CTHT_0011900 (Uncharacterized protein), Chaetomium thermophilum

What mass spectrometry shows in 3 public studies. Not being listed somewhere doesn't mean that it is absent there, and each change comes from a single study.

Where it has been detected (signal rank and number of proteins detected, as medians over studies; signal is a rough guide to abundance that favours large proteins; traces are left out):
* mycelium — #110 of 3700 (1 study)
* cultured cells — #480 of 5000 (1 study)

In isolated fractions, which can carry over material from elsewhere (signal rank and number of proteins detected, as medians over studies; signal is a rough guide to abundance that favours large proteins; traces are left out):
* cultured cells, high-molecular-weight SEC fractions — #440 of 3000 (1 study)